**mnmG, tRNA uridine 5-carboxymethylaminomethyl modification enzyme MnmG in Staphylococcus aureus**

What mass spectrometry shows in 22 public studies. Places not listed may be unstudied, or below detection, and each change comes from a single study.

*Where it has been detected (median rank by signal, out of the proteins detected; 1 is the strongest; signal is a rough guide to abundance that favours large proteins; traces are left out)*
  cultured cells [#440 of 1400 (19 studies, middle half 330 to 530)]

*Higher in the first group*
  pooled human serum (2 h) vs RPMI 1640 medium (2 h) [Staphylococcus aureus strain BPH2819 cultured cells]: 1.9x (n=6)
  crizotinib (0.5x MIC, 2 h) vs untreated [S. aureus Newman cultured in TSB]: 1.6x (n=3)
  monensin-resistant mutant 3 vs susceptible parent strain [Staphylococcus aureus USA300 JE2 strains grown in Mueller-Hinton broth]: 1.3x (n=2)
  6 µM L15 (5 h) vs DMSO [Staphylococcus aureus USA300 Lac (JE2) cells]: 1.6x (n=4)

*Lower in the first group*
  A549 cell infection environment vs TSB medium [ciprofloxacin-resistant Staphylococcus aureus (strain NCTC 8325 background)]: 1.6x (n=3)
  SS1045B (0.5 uM, 18 h) vs DMSO vehicle [culture supernatant (secretome) of methicillin-resistant Staphylococcus aureus MRSA-1369 grown in chemically defined medium]: 2x (n=3)
  growth in milk vs growth on BHI [Staphylococcus aureus JE2 (MRSA) cultures grown on agar]: 2.3x (n=5)
  growth in milk vs growth on bovine serum [Staphylococcus aureus JE2 (MRSA) cultures grown on agar]: 2.2x (n=5)

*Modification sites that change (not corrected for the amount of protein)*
  Y547 phosphorylation (Q2FUQ3): stp deletion vs wild type [Staphylococcus aureus cultures exposed to acidic DMEM]: 2.5x lower (n=4)